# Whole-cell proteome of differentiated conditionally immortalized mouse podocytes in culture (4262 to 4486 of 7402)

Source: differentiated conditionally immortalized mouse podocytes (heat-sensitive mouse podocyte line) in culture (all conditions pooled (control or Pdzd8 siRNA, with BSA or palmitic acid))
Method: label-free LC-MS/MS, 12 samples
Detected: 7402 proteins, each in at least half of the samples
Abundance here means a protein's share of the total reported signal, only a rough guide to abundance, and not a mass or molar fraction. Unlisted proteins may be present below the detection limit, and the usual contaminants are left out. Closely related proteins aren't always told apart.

| rank | gene | protein id | description | abundance (ppm) | detected in |
| --- | --- | --- | --- | --- | --- |
| 4262 | Agfg2 | Q80WC7 | Arf-GAP domain and FG repeat-containing protein 2 | 11 | 12/12 |
| 4263 | Prp4k | Q61136 | Serine/threonine-protein kinase PRP4 homolog | 11 | 12/12 |
| 4264 | Rab4a | P56371 | Ras-related protein Rab-4A | 11 | 12/12 |
| 4265 | Polb | Q8K409 | DNA polymerase beta | 11 | 12/12 |
| 4266 | Inpp5b | Q8K337 | Type II inositol 1,4,5-trisphosphate 5-phosphatase | 11 | 12/12 |
| 4267 | Gcat | O88986 | 2-amino-3-ketobutyrate coenzyme A ligase, mitochondrial | 11 | 12/12 |
| 4268 | Mrpl58 | Q8R035 | Large ribosomal subunit protein mL62 | 10 | 12/12 |
| 4269 | Gstp1 | P19157 | Glutathione S-transferase P 1 | 10 | 12/12 |
| 4270 | Mrpl22 | Q8BU88 | Large ribosomal subunit protein uL22m | 10 | 12/12 |
| 4271 | P06344 | P06344 | H-2 class II histocompatibility antigen, A-U beta chain | 10 | 12/12 |
| 4272 | Utp20 | Q5XG71 | Small subunit processome component 20 homolog | 10 | 12/12 |
| 4273 | Zmym4 | A2A791 | Zinc finger MYM-type protein 4 | 10 | 12/12 |
| 4274 | Ncald | Q91X97 | Neurocalcin-delta | 10 | 12/12 |
| 4275 | Nfx1 | B1AY10 | Transcriptional repressor NF-X1 | 10 | 12/12 |
| 4276 | Qtrt1 | Q9JMA2 | Queuine tRNA-ribosyltransferase catalytic subunit 1 | 10 | 12/12 |
| 4277 | Camlg | P49070 | Guided entry of tail-anchored proteins factor CAMLG | 10 | 12/12 |
| 4278 | Praf2 | Q9JIG8 | PRA1 family protein 2 | 10 | 12/12 |
| 4279 | Stard5 | Q9EPQ7 | StAR-related lipid transfer protein 5 | 10 | 12/12 |
| 4280 | Dop1b | Q3UHQ6 | Protein DOP1B | 10 | 12/12 |
| 4281 | Sh3pxd2b | A2AAY5 | SH3 and PX domain-containing protein 2B | 10 | 12/12 |
| 4282 | Mapre2 | Q8R001 | Microtubule-associated protein RP/EB family member 2 | 10 | 12/12 |
| 4283 | Mcub | Q810S1 | Calcium uniporter regulatory subunit MCUb, mitochondrial | 10 | 12/12 |
| 4284 | Cfap20 | Q8BTU1 | Cilia- and flagella-associated protein 20 | 10 | 12/12 |
| 4285 | Ckap2 | Q3V1H1 | Cytoskeleton-associated protein 2 | 10 | 12/12 |
| 4286 | Paox | Q8C0L6 | Peroxisomal N(1)-acetyl-spermine/spermidine oxidase | 10 | 12/12 |
| 4287 | Acsl3 | Q9CZW4 | Fatty acid CoA ligase Acsl3 | 10 | 12/12 |
| 4288 | Dtd1 | Q9DD18 | D-aminoacyl-tRNA deacylase 1 | 10 | 12/12 |
| 4289 | Derpc | P0CG14 | Decreased expression in renal and prostate cancer protein | 10 | 12/12 |
| 4290 | Iqsec1 | Q8R0S2 | IQ motif and SEC7 domain-containing protein 1 | 10 | 12/12 |
| 4291 | Mphosph6 | Q9D1Q1 | M-phase phosphoprotein 6 | 10 | 12/12 |
| 4292 | Naa16 | Q9DBB4 | N-alpha-acetyltransferase 16, NatA auxiliary subunit | 10 | 12/12 |
| 4293 | Ift140 | E9PY46 | Intraflagellar transport protein 140 homolog | 10 | 12/12 |
| 4294 | Eda2r | Q8BX35 | Tumor necrosis factor receptor superfamily member 27 | 10 | 12/12 |
| 4295 | Sh3bp2 | Q06649 | SH3 domain-binding protein 2 | 10 | 12/12 |
| 4296 | Ube2f | Q9CY34 | NEDD8-conjugating enzyme UBE2F | 10 | 12/12 |
| 4297 | Tmem181a | A0A338P7C9 | Transmembrane protein 181A | 10 | 12/12 |
| 4298 | Mmaa | Q8C7H1 | Methylmalonic aciduria type A homolog, mitochondrial | 10 | 12/12 |
| 4299 | Tmem59 | Q9QY73 | Transmembrane protein 59 | 10 | 12/12 |
| 4300 | Pgap1 | Q3UUQ7 | GPI inositol-deacylase | 10 | 12/12 |
| 4301 | Atp9a | O70228 | Probable phospholipid-transporting ATPase IIA | 10 | 12/12 |
| 4302 | Mrpl27 | Q99N92 | Large ribosomal subunit protein bL27m | 10 | 12/12 |
| 4303 | Acy3 | Q91XE4 | N-acyl-aromatic-L-amino acid amidohydrolase (carboxylate-forming) | 10 | 12/12 |
| 4304 | Mtmr14 | Q8VEL2 | Phosphatidylinositol-3,5-bisphosphate 3-phosphatase MTMR14 | 10 | 12/12 |
| 4305 | Rps6ka5 | Q8C050 | Ribosomal protein S6 kinase alpha-5 | 10 | 12/12 |
| 4306 | Cisd1 | Q91WS0 | CDGSH iron-sulfur domain-containing protein 1 | 10 | 12/12 |
| 4307 | Tab2 | Q99K90 | TGF-beta-activated kinase 1 and MAP3K7-binding protein 2 | 10 | 12/12 |
| 4308 | Phf6 | Q9D4J7 | PHD finger protein 6 | 10 | 12/12 |
| 4309 | Fam171a1 | A2ATK9 | Family with sequence similarity 171, member A1 | 10 | 12/12 |
| 4310 | Alkbh5 | Q3TSG4 | RNA demethylase ALKBH5 | 10 | 12/12 |
| 4311 | Mink1 | Q9JM52 | Misshapen-like kinase 1 | 10 | 12/12 |
| 4312 | Usp32 | F8VPZ3 | Ubiquitin carboxyl-terminal hydrolase 32 | 10 | 12/12 |
| 4313 | Atp2c1 | Q80XR2 | Calcium-transporting ATPase type 2C member 1 | 10 | 12/12 |
| 4314 | Rrp9 | Q91WM3 | U3 small nucleolar RNA-interacting protein 2 | 10 | 12/12 |
| 4315 | Chp1 | P61022 | Calcineurin B homologous protein 1 | 10 | 12/12 |
| 4316 | Scyl3 | Q9DBQ7 | Protein-associating with the carboxyl-terminal domain of ezrin | 10 | 12/12 |
| 4317 | Ints14 | Q8R3P6 | Integrator complex subunit 14 | 10 | 12/12 |
| 4318 | Gan | Q8CA72 | Gigaxonin | 10 | 12/12 |
| 4319 | Prr14 | Q7TPN9 | Proline-rich protein 14 | 10 | 12/12 |
| 4320 | Ptrh2 | Q8R2Y8 | Peptidyl-tRNA hydrolase 2, mitochondrial | 10 | 12/12 |
| 4321 | Rab35 | Q6PHN9 | Ras-related protein Rab-35 | 10 | 12/12 |
| 4322 | Rfc1 | P35601 | Replication factor C subunit 1 | 10 | 12/12 |
| 4323 | Noc2l | Q9WV70 | Nucleolar complex protein 2 homolog | 10 | 12/12 |
| 4324 | Prpf39 | Q8K2Z2 | Pre-mRNA-processing factor 39 | 10 | 12/12 |
| 4325 | Stk11 | Q9WTK7 | Serine/threonine-protein kinase STK11 | 10 | 12/12 |
| 4326 | Arid5b | Q8BM75 | AT-rich interactive domain-containing protein 5B | 10 | 12/12 |
| 4327 | Grb10 | Q60760 | Growth factor receptor-bound protein 10 | 10 | 12/12 |
| 4328 | Ahr | P30561 | Aryl hydrocarbon receptor | 10 | 12/12 |
| 4329 | Garnl3 | Q3V0G7 | GTPase-activating Rap/Ran-GAP domain-like protein 3 | 10 | 12/12 |
| 4330 | Ccser2 | Q3UHI0 | Serine-rich coiled-coil domain-containing protein 2 | 10 | 12/12 |
| 4331 | Tmem132a | Q922P8 | Transmembrane protein 132A | 10 | 12/12 |
| 4332 | Cyp26b1 | Q811W2 | Cytochrome P450 26B1 | 10 | 12/12 |
| 4333 | Ppp1r12b | Q8BG95 | Protein phosphatase 1 regulatory subunit 12B | 10 | 12/12 |
| 4334 | Med12 | A2AGH6 | Mediator of RNA polymerase II transcription subunit 12 | 10 | 12/12 |
| 4335 | Ybx3 | Q9JKB3 | Y-box-binding protein 3 | 10 | 12/12 |
| 4336 | Glb1l | Q8VC60 | Beta-galactosidase-1-like protein | 9.9 | 12/12 |
| 4337 | Ndufs6 | P52503 | NADH dehydrogenase [ubiquinone] iron-sulfur protein 6, mitochondrial | 9.9 | 12/12 |
| 4338 | Ggps1 | Q9WTN0 | Geranylgeranyl pyrophosphate synthase | 9.9 | 12/12 |
| 4339 | Gstm7 | Q80W21 | Glutathione S-transferase Mu 7 | 9.9 | 12/12 |
| 4340 | Srp54 | P14576 | Signal recognition particle subunit SRP54 | 9.9 | 12/12 |
| 4341 | Ndufa4 | Q62425 | Cytochrome c oxidase subunit NDUFA4 | 9.9 | 12/12 |
| 4342 | Txlng | Q8BHN1 | Gamma-taxilin | 9.9 | 12/12 |
| 4343 | Gstz1 | Q9WVL0 | Maleylacetoacetate isomerase | 9.9 | 12/12 |
| 4344 | Zc3hc1 | Q80YV2 | Zinc finger C3HC-type protein 1 | 9.9 | 12/12 |
| 4345 | Mfn1 | Q811U4 | Mitofusin-1 | 9.9 | 12/12 |
| 4346 | Prkar2b | P31324 | cAMP-dependent protein kinase type II-beta regulatory subunit | 9.9 | 12/12 |
| 4347 | Txnl4a | P83877 | Thioredoxin-like protein 4A | 9.9 | 12/12 |
| 4348 | Poldip3 | Q8BG81 | Polymerase delta-interacting protein 3 | 9.8 | 12/12 |
| 4349 | Srbd1 | Q497V5 | S1 RNA-binding domain-containing protein 1 | 9.8 | 12/12 |
| 4350 | Kctd17 | E0CYQ0 | Potassium channel tetramerisation domain containing 17 | 9.8 | 12/12 |
| 4351 | Pcbd2 | Q9CZL5 | Pterin-4-alpha-carbinolamine dehydratase 2 | 9.8 | 12/12 |
| 4352 | Nip7 | Q9CXK8 | 60S ribosome subunit biogenesis protein NIP7 homolog | 9.8 | 12/12 |
| 4353 | Uck1 | P52623 | Uridine-cytidine kinase 1 | 9.8 | 12/12 |
| 4354 | Nt5c3b | Q3UFY7 | 7-methylguanosine phosphate-specific 5'-nucleotidase | 9.8 | 12/12 |
| 4355 | Med24 | Q99K74 | Mediator of RNA polymerase II transcription subunit 24 | 9.8 | 12/12 |
| 4356 | Ifi35 | Q9D8C4 | Interferon-induced 35 kDa protein homolog | 9.8 | 12/12 |
| 4357 | Shmt1 | P50431 | Serine hydroxymethyltransferase, cytosolic | 9.8 | 12/12 |
| 4358 | Ttc9 | Q3V038 | Tetratricopeptide repeat protein 9A | 9.8 | 12/12 |
| 4359 | Rgn | Q64374 | Regucalcin | 9.7 | 12/12 |
| 4360 | Utp18 | Q5SSI6 | U3 small nucleolar RNA-associated protein 18 homolog | 9.7 | 12/12 |
| 4361 | Tbc1d8b | A3KGB4 | TBC1 domain family member 8B | 9.7 | 12/12 |
| 4362 | Ubl4a | P21126 | Ubiquitin-like protein 4A | 9.7 | 12/12 |
| 4363 | Bnip1 | Q6QD59 | Vesicle transport protein SEC20 | 9.7 | 12/12 |
| 4364 | Xxylt1 | Q3U4G3 | Xyloside xylosyltransferase 1 | 9.7 | 12/12 |
| 4365 | Mtmr9 | Q9Z2D0 | Myotubularin-related protein 9 | 9.7 | 12/12 |
| 4366 | Arfip2 | Q8K221 | Arfaptin-2 | 9.7 | 12/12 |
| 4367 | Pom121 | Q8K3Z9 | Nuclear envelope pore membrane protein POM 121 | 9.7 | 12/12 |
| 4368 | Smyd2 | Q8R5A0 | N-lysine methyltransferase SMYD2 | 9.7 | 12/12 |
| 4369 | Ppat | Q8CIH9 | Amidophosphoribosyltransferase | 9.7 | 12/12 |
| 4370 | Cdh6 | P97326 | Cadherin-6 | 9.7 | 12/12 |
| 4371 | Gpx8 | Q9D7B7 | Probable glutathione peroxidase 8 | 9.7 | 12/12 |
| 4372 | Trappc13 | Q3TIR1 | Trafficking protein particle complex subunit 13 | 9.7 | 12/12 |
| 4373 | Txnrd2 | Q9JLT4 | Thioredoxin reductase 2, mitochondrial | 9.6 | 12/12 |
| 4374 | Armc9 | Q9D2I5 | LisH domain-containing protein ARMC9 | 9.6 | 12/12 |
| 4375 | Med15 | Q924H2 | Mediator of RNA polymerase II transcription subunit 15 | 9.6 | 12/12 |
| 4376 | Sra1 | Q80VJ2 | Steroid receptor RNA activator 1 | 9.6 | 12/12 |
| 4377 | Igsf5 | Q7TSN7 | Immunoglobulin superfamily member 5 | 9.6 | 12/12 |
| 4378 | Tgtp2 | Q3T9E4 | T-cell-specific guanine nucleotide triphosphate-binding protein 2 | 9.6 | 12/12 |
| 4379 | Ppp1r3d | A2AJW4 | Protein phosphatase 1 regulatory subunit | 9.6 | 12/12 |
| 4380 | Dennd6a | Q8BH65 | Protein DENND6A | 9.6 | 12/12 |
| 4381 | Uba7 | Q9DBK7 | Ubiquitin-like modifier-activating enzyme 7 | 9.6 | 12/12 |
| 4382 | Tmem176b | Q9R1Q6 | Transmembrane protein 176B | 9.6 | 12/12 |
| 4383 | Ero1b | Q8R2E9 | ERO1-like protein beta | 9.6 | 12/12 |
| 4384 | Dera | Q91YP3 | Deoxyribose-phosphate aldolase | 9.6 | 12/12 |
| 4385 | Ghdc | Q99J23 | GH3 domain-containing protein | 9.6 | 12/12 |
| 4386 | Rpa2 | Q62193 | Replication protein A 32 kDa subunit | 9.6 | 12/12 |
| 4387 | Cutc | Q9D8X1 | Copper homeostasis protein cutC homolog | 9.6 | 12/12 |
| 4388 | Apba3 | O88888 | Amyloid-beta A4 precursor protein-binding family A member 3 | 9.6 | 12/12 |
| 4389 | Ipo8 | Q7TMY7 | Importin-8 | 9.5 | 12/12 |
| 4390 | Dync2li1 | Q8K0T2 | Cytoplasmic dynein 2 light intermediate chain 1 | 9.5 | 12/12 |
| 4391 | Atpaf1 | Q811I0 | ATP synthase mitochondrial F1 complex assembly factor 1 | 9.5 | 12/12 |
| 4392 | Tnk2 | O54967 | Activated CDC42 kinase 1 | 9.5 | 12/12 |
| 4393 | Ripk2 | P58801 | Receptor-interacting serine/threonine-protein kinase 2 | 9.5 | 12/12 |
| 4394 | Atrnl1 | Q6A051 | Attractin-like protein 1 | 9.5 | 12/12 |
| 4395 | Dmpk | P54265 | Myotonin-protein kinase | 9.5 | 12/12 |
| 4396 | Q91Z58 | Q91Z58 | Uncharacterized protein C6orf132 homolog | 9.5 | 12/12 |
| 4397 | Pacc1 | Q9D771 | Proton-activated chloride channel | 9.5 | 12/12 |
| 4398 | Dtymk | P97930 | Thymidylate kinase | 9.5 | 12/12 |
| 4399 | Reck | Q9Z0J1 | Reversion-inducing cysteine-rich protein with Kazal motifs | 9.4 | 12/12 |
| 4400 | Ap5b1 | Q3TAP4 | AP-5 complex subunit beta-1 | 9.4 | 12/12 |
| 4401 | Smarcd2 | Q99JR8 | SWI/SNF-related matrix-associated actin-dependent regulator of chromatin subfamily D member 2 | 9.4 | 12/12 |
| 4402 | Tpst1 | O70281 | Protein-tyrosine sulfotransferase 1 | 9.4 | 12/12 |
| 4403 | Rab13 | Q9DD03 | Ras-related protein Rab-13 | 9.4 | 12/12 |
| 4404 | Utp15 | Q8C7V3 | U3 small nucleolar RNA-associated protein 15 homolog | 9.4 | 12/12 |
| 4405 | Uhrf2 | Q7TMI3 | E3 ubiquitin-protein ligase UHRF2 | 9.4 | 12/12 |
| 4406 | Morf4l2 | Q9R0Q4 | Mortality factor 4-like protein 2 | 9.4 | 12/12 |
| 4407 | Smc6 | Q924W5 | Structural maintenance of chromosomes protein 6 | 9.4 | 12/12 |
| 4408 | Eno2 | P17183 | Gamma-enolase | 9.4 | 12/12 |
| 4409 | Als2 | Q920R0 | Alsin | 9.4 | 12/12 |
| 4410 | Dhcr24 | Q8VCH6 | Delta(24)-sterol reductase | 9.4 | 12/12 |
| 4411 | Pcbp4 | P57724 | Poly(rC)-binding protein 4 | 9.4 | 12/12 |
| 4412 | Szt2 | A2A9C3 | KICSTOR complex protein SZT2 | 9.4 | 12/12 |
| 4413 | Rab32 | Q9CZE3 | Ras-related protein Rab-32 | 9.4 | 12/12 |
| 4414 | Slc9a6 | A1L3P4 | Sodium/hydrogen exchanger 6 | 9.4 | 12/12 |
| 4415 | Lratd2 | D3YXJ5 | LRAT domain containing 1 | 9.4 | 12/12 |
| 4416 | Ric1 | Q69ZJ7 | Guanine nucleotide exchange factor subunit RIC1 | 9.4 | 12/12 |
| 4417 | Usp46 | P62069 | Ubiquitin carboxyl-terminal hydrolase 46 | 9.4 | 12/12 |
| 4418 | Smarcad1 | Q04692 | SWI/SNF-related matrix-associated actin-dependent regulator of chromatin subfamily A containing DEAD/H box 1 | 9.3 | 12/12 |
| 4419 | Frmd4a | Q8BIE6 | FERM domain-containing protein 4A | 9.3 | 12/12 |
| 4420 | Enoph1 | Q8BGB7 | Enolase-phosphatase E1 | 9.3 | 12/12 |
| 4421 | Urb2 | E9Q7L1 | URB2 ribosome biogenesis 2 homolog (S. cerevisiae) | 9.3 | 12/12 |
| 4422 | Casp9 | Q8C3Q9 | Caspase-9 | 9.3 | 12/12 |
| 4423 | Rnf31 | Q924T7 | E3 ubiquitin-protein ligase RNF31 | 9.3 | 12/12 |
| 4424 | Srsf4 | Q8VE97 | Serine/arginine-rich splicing factor 4 | 9.3 | 12/12 |
| 4425 | Ptgr1 | Q91YR9 | Prostaglandin reductase 1 | 9.3 | 12/12 |
| 4426 | Polr3a | B2RXC6 | DNA-directed RNA polymerase subunit | 9.3 | 12/12 |
| 4427 | Pak3 | Q61036 | Serine/threonine-protein kinase PAK 3 | 9.3 | 12/12 |
| 4428 | Dock4 | P59764 | Dedicator of cytokinesis protein 4 | 9.3 | 12/12 |
| 4429 | Stx16 | Q8BVI5 | Syntaxin-16 | 9.3 | 12/12 |
| 4430 | Usp3 | Q91W36 | Ubiquitin carboxyl-terminal hydrolase 3 | 9.3 | 12/12 |
| 4431 | Zfp512b | Q6PHP4 | Zinc finger protein 512B | 9.2 | 12/12 |
| 4432 | Plekha1 | Q8BUL6 | Pleckstrin homology domain-containing family A member 1 | 9.2 | 12/12 |
| 4433 | Rab11fip1 | Q9D620 | Rab11 family-interacting protein 1 | 9.2 | 12/12 |
| 4434 | Dhrs13 | Q5SS80 | Dehydrogenase/reductase SDR family member 13 | 9.2 | 12/12 |
| 4435 | Slc25a22 | Q9D6M3 | Mitochondrial glutamate carrier 1 | 9.2 | 12/12 |
| 4436 | Ift43 | Q9DA69 | Intraflagellar transport protein 43 homolog | 9.2 | 12/12 |
| 4437 | Slc35f6 | Q8VE96 | Solute carrier family 35 member F6 | 9.2 | 12/12 |
| 4438 | Znhit6 | Q3UFB2 | Box C/D snoRNA protein 1 | 9.2 | 12/12 |
| 4439 | Sytl1 | Q99N80 | Synaptotagmin-like protein 1 | 9.2 | 12/12 |
| 4440 | Pgpep1 | Q9ESW8 | Pyroglutamyl-peptidase 1 | 9.2 | 12/12 |
| 4441 | R3hdm1 | E9Q9Q2 | R3H domain containing 1 | 9.2 | 12/12 |
| 4442 | Sema7a | Q9QUR8 | Semaphorin-7A | 9.2 | 12/12 |
| 4443 | Txndc17 | Q9CQM5 | Thioredoxin domain-containing protein 17 | 9.2 | 12/12 |
| 4444 | Flrt2 | Q8BLU0 | Leucine-rich repeat transmembrane protein FLRT2 | 9.2 | 12/12 |
| 4445 | Retreg3 | Q9CQV4 | Reticulophagy regulator 3 | 9.2 | 12/12 |
| 4446 | Mtcl1 | Q3UHU5 | Microtubule cross-linking factor 1 | 9.2 | 12/12 |
| 4447 | Cep97 | Q9CZ62 | Centrosomal protein of 97 kDa | 9.2 | 12/12 |
| 4448 | Lsm14b | Q8CGC4 | Protein LSM14 homolog B | 9.2 | 12/12 |
| 4449 | Lipg | Q9WVG5 | Endothelial lipase | 9.2 | 12/12 |
| 4450 | Cacnb3 | P54285 | Voltage-dependent L-type calcium channel subunit beta-3 | 9.1 | 12/12 |
| 4451 | Ints6 | Q6PCM2 | Integrator complex subunit 6 | 9.1 | 12/12 |
| 4452 | Otulin | Q3UCV8 | Ubiquitin thioesterase otulin | 9.1 | 12/12 |
| 4453 | Dnaaf9 | Q7TT23 | Dynein axonemal assembly factor 9 | 9.1 | 12/12 |
| 4454 | Znrf2 | Q71FD5 | E3 ubiquitin-protein ligase ZNRF2 | 9.1 | 12/12 |
| 4455 | Sp3 | O70494 | Transcription factor Sp3 | 9.1 | 12/12 |
| 4456 | Scel | Q9EQG3 | Sciellin | 9.1 | 12/12 |
| 4457 | Rpf2 | Q9JJ80 | Ribosome production factor 2 homolog | 9.1 | 12/12 |
| 4458 | Smg5 | Q6ZPY2 | Nonsense-mediated mRNA decay factor SMG5 | 9.1 | 12/12 |
| 4459 | Daam1 | Q8BPM0 | Disheveled-associated activator of morphogenesis 1 | 9.1 | 12/12 |
| 4460 | Tubb1 | A2AQ07 | Tubulin beta-1 chain | 9.1 | 12/12 |
| 4461 | Rp2 | Q9EPK2 | Protein XRP2 | 9.1 | 12/12 |
| 4462 | S100a16 | Q9D708 | Protein S100-A16 | 9.1 | 12/12 |
| 4463 | Vars2 | Q3U2A8 | Valine--tRNA ligase, mitochondrial | 9.1 | 12/12 |
| 4464 | Rpl32 | P62911 | Large ribosomal subunit protein eL32 | 9.1 | 12/12 |
| 4465 | Zfand3 | Q497H0 | AN1-type zinc finger protein 3 | 9.1 | 12/12 |
| 4466 | Pon3 | Q62087 | Serum paraoxonase/lactonase 3 | 9.1 | 12/12 |
| 4467 | Arap2 | Q8BZ05 | Arf-GAP with Rho-GAP domain, ANK repeat and PH domain-containing protein 2 | 9.1 | 12/12 |
| 4468 | Nexn | Q7TPW1 | Nexilin | 9.1 | 12/12 |
| 4469 | Tgfb3 | P17125 | Transforming growth factor beta-3 proprotein | 9 | 12/12 |
| 4470 | Prkrip1 | Q9CWV6 | PRKR-interacting protein 1 | 9 | 12/12 |
| 4471 | Slc2a1 | P17809 | Solute carrier family 2, facilitated glucose transporter member 1 | 9 | 12/12 |
| 4472 | Cpz | Q8R4V4 | Carboxypeptidase Z | 9 | 12/12 |
| 4473 | Ltv1 | Q6NSQ7 | Protein LTV1 homolog | 9 | 12/12 |
| 4474 | Mtmr12 | Q80TA6 | Myotubularin-related protein 12 | 9 | 12/12 |
| 4475 | Ammecr1l | Q8JZZ6 | AMMECR1-like protein | 9 | 11/12 |
| 4476 | Fggy | A2AJL3 | FGGY carbohydrate kinase domain-containing protein | 9 | 12/12 |
| 4477 | Ap5z1 | Q3U829 | AP-5 complex subunit zeta-1 | 9 | 12/12 |
| 4478 | Zkscan1 | Q8BGS3 | Zinc finger protein with KRAB and SCAN domains 1 | 9 | 12/12 |
| 4479 | Maco1 | Q7TQE6 | Macoilin | 9 | 12/12 |
| 4480 | Fhip1b | Q3U2I3 | FHF complex subunit HOOK-interacting protein 1B | 8.9 | 12/12 |
| 4481 | Dgcr8 | Q9EQM6 | Microprocessor complex subunit DGCR8 | 8.9 | 12/12 |
| 4482 | Ints7 | Q7TQK1 | Integrator complex subunit 7 | 8.9 | 12/12 |
| 4483 | Mta3 | Q924K8 | Metastasis-associated protein MTA3 | 8.9 | 12/12 |
| 4484 | Sp1 | O89090 | Transcription factor Sp1 | 8.9 | 12/12 |
| 4485 | Arrdc1 | Q99KN1 | Arrestin domain-containing protein 1 | 8.9 | 12/12 |
| 4486 | Cdc27 | A2A6Q5 | Cell division cycle protein 27 homolog | 8.9 | 12/12 |